Mus musculus Zzz3 ZZ-type zinc finger-containing protein 3

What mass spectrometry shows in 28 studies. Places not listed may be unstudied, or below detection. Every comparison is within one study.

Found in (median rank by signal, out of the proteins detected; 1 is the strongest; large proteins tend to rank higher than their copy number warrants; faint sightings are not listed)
- embryo head	rank 3700 of 7400 (1 study)
- pancreatic cancer cells	rank 3900 of 7100 (1 study)
- Th17 cells	rank 3800 of 6000 (1 study)
- microglia	rank 3800 of 5800 (2 studies, 3500 to 4000)
- embryonic stem cells	rank 4400 of 7200 (1 study)
- retina	rank 4600 of 7700 (1 study)
- CGR8 cells	rank 4200 of 6000 (1 study)
- CD8+ T cells	rank 4800 of 7700 (1 study)
- kidney	rank 4500 of 6800 (1 study)
- T cells	rank 4900 of 7400 (1 study)
- MIN6 cells	rank 5400 of 8300 (1 study)
- embryonic fibroblasts	rank 5400 of 8400 (2 studies, 4800 to 6000)
- IMG microglial cells	rank 5600 of 8300 (1 study)
- blood progenitor cells	rank 5700 of 8300 (1 study)

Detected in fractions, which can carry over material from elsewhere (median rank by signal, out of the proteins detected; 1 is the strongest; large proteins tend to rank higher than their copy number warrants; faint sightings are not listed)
- embryonic stem cells, chromatin	rank 1100 of 7900 (1 study)
- embryonic stem cells, nucleus	rank 790 of 3100 (1 study)

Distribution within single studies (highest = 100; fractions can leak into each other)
- fractions of neural stem cells: nucleus 100, whole 22, cytosol 21

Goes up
- anti-CD40 + IL-4 (40 h) vs naive, in B cells purified from lymph nodes of adult C57BL/6 mice: quantified only in CD40 + IL-4 (n=3)
- anti-IgM + anti-CD40 + IL-4 (40 h) vs naive, in B cells purified from lymph nodes of adult C57BL/6 mice: quantified only in IgM + CD40 + IL-4 (n=3)
- anti-IgM + IL-4 (40 h) vs naive, in B cells purified from lymph nodes of adult C57BL/6 mice: quantified only in IgM + IL-4 (n=3)

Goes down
- LB100 vs control shRNA without drug, both after 3 h telomere uncapping at 37 °C, in TRF2ts Trf2-/-;p53-/- mouse embryonic fibroblasts: 1.7x (n=3)
- early pachytene vs zygotene spermatocytes, in sorted male germ cells from mouse testis: 2.7x (n=3)

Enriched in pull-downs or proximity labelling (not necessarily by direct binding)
- anti-PER2 immunoprecipitation vs IgG control, wild-type extract, in immunoprecipitates from liver nuclear extracts of mice: quantified only in PER2 IP wild-type (n=2)
- anti-PER2 immunoprecipitation from wild-type vs Per1/2 knockout extract, in immunoprecipitates from liver nuclear extracts of mice: 4.1x (n=2)
- BIN1 isoform 1-TurboID vs cytosolic TurboID proximity labeling, in streptavidin pull-downs of TurboID-biotinylated proteins from mouse N2a neuroblastoma cells stably expressing TurboID, labelled with 50 µM biotin for 30 min: 4.7x (n=3)
- POLE3-TurboID pull-down vs control, in streptavidin pull-downs of biotinylated proteins from S-phase synchronized mouse NIH3T3 cells: quantified only in POLE3 (n=2)
- POLE4-TurboID pull-down vs control, in streptavidin pull-downs of biotinylated proteins from S-phase synchronized mouse NIH3T3 cells: quantified only in POLE4 (n=2)

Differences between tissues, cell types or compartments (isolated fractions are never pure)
- nucleus vs whole cell input, in mouse neural stem cells: 4.5x higher (n=4)
- nucleus vs cytosol, in mouse neural stem cells: 4.6x higher (n=4)

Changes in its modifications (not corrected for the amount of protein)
- S137 and/or S138 and/or S142 phosphorylation (Q6KAQ7): 4OHT induction of cRAF-ErT2 (2 h) vs non-induced, both with DMSO, in Erk1-knockout, Erk2-null mouse embryonic stem cells expressing analogue-sensitive Erk2 Q103A and inducible cRAF-ErT2: 1.4x lower (n=3)
- S89 phosphorylation (Q6KAQ7): HBSS starvation (1 h) vs fed DMEM, in ULK1-re-expressing cells, in ULK1/ULK2 double knockout mouse embryonic fibroblasts: 1.7x lower (n=5)
- S96 phosphorylation (Q6KAQ7): 4OHT induction of cRAF-ErT2 (2 h) vs non-induced, both with DMSO, in Erk1-knockout, Erk2-null mouse embryonic stem cells expressing analogue-sensitive Erk2 Q103A and inducible cRAF-ErT2: 2.5x higher (n=3)
- S96 phosphorylation (Q6KAQ7): pilocarpine-induced status epilepticus vs mock treatment, both 24 h after, diazepam given to both, in hippocampus of adult male C57BL/6N mice: 1.5x lower (n=4)
- S97 phosphorylation (Q6KAQ7): 4OHT induction of cRAF-ErT2 (2 h) vs non-induced, both with DMSO, in Erk1-knockout, Erk2-null mouse embryonic stem cells expressing analogue-sensitive Erk2 Q103A and inducible cRAF-ErT2: 3.7x higher (n=3)